**Zea mays ZEAMMB73_Zm00001d034807 Late embryogenesis abundant protein group 2 [A0A1D6LBH9]**

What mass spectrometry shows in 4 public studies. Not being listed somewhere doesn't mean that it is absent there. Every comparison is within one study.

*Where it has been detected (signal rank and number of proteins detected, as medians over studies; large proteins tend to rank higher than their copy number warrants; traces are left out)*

  root (Zea mays with Herbaspirillum seropedicae); no. 170 of 1000 (1 study)
  embryo; no. 420 of 1400 (1 study)
  leaf (Zea mays with Bipolaris maydis); no. 330 of 680 (1 study)
  leaf; no. 860 of 1700 (1 study)
  callus; no. 900 of 1400 (1 study)